Venlafaxine

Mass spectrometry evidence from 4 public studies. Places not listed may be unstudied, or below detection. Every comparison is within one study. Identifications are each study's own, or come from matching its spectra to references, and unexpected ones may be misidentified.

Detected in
blood plasma (Homo sapiens) | 1 study
drinking water (microbial community) | 1 study
feces (microbial community with Homo sapiens) | 1 study

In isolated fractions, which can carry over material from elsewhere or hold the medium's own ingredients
stromatolite barrage pool water, dissolved organic matter (microbial community) | 1 study